rpl32e, Large ribosomal subunit protein eL32, Methanococcus maripaludis

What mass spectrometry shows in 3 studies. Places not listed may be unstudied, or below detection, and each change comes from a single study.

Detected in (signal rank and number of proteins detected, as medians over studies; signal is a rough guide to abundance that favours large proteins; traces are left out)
cultured cells (Methanococcus maripaludis with Desulfovibrio vulgaris): no. 120 of 3000 (1 study)
cultured cells: no. 280 of 730 (3 studies, 27 to 320)

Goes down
HR2 coculture sample 300 vs ancestral coculture [syntrophic coculture of Methanococcus maripaludis and Desulfovibrio vulgaris]: 1.7-fold (n=5)
HR2 coculture sample 1000 vs ancestral coculture [syntrophic coculture of Methanococcus maripaludis and Desulfovibrio vulgaris]: 2.7-fold (n=5)